# Malic enzyme (men-1) in Caenorhabditis elegans [Q9U296]

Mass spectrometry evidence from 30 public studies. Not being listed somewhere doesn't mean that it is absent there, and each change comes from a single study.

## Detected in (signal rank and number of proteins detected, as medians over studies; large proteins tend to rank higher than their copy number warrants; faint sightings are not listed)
  dauer larva | no. 400 of 3100 (1 study)
  whole animal | no. 550 of 4700 (4 studies, 280 to 590)
  whole body | no. 570 of 3300 (8 studies, middle half 340 to 740)
  young adult | no. 560 of 3000 (4 studies, 380 to 600)
  whole organism | no. 690 of 4100 (6 studies, 520 to 860)
  intestine | no. 520 of 2100 (1 study)
  larva | no. 870 of 3300 (1 study)
  L4 larva | no. 660 of 1700 (1 study)
  gonad | no. 950 of 2500 (1 study)
  embryo | no. 820 of 1900 (1 study)
  whole worm | no. 930 of 1400 (1 study)
  adult worm | no. 1200 of 2100 (1 study)

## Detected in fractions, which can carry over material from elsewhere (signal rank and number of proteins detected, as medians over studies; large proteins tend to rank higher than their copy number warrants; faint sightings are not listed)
  whole-animal lysate, insoluble fraction | no. 250 of 2700 (1 study)
  whole-animal lysate, soluble fraction | no. 400 of 4000 (1 study)
  whole animal, insoluble fraction | no. 470 of 3900 (1 study)

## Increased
  adult day 5 vs adult day 1, in single whole adult Caenorhabditis elegans worms: 1.5x (n=11)

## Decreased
  adult day 10 vs adult day 5, in single whole adult Caenorhabditis elegans worms: 1.7x (n=10)
  L3 larvae (exiting dauer) vs dauer larvae, in whole daf-2(e1370) mutant Caenorhabditis elegans larvae: 4.2x (n=3)
  day 6 vs day 0, wild type, in insoluble protein aggregates from Caenorhabditis elegans: 1.7x (n=3)
  added Sip1 vs no added chaperone, in soluble fraction of lysate from non-synchronized hsp-17 deletion Caenorhabditis elegans heated at 37 °C: 1.6x (n=4)
  tif-1A RNAi vs control RNAi at adult day 12, in whole adult Caenorhabditis elegans worms fed E. coli HT115: 1.6x (n=5)

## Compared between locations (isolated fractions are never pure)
  gonad vs intestine, single-worm tissue, in Caenorhabditis elegans: 4x lower (n=6)
  gonad vs intestine, tissue pooled from five worms, in Caenorhabditis elegans: 5.7x lower (n=4)
  gonad vs intestine, in Caenorhabditis elegans: 6.6x lower (n=3)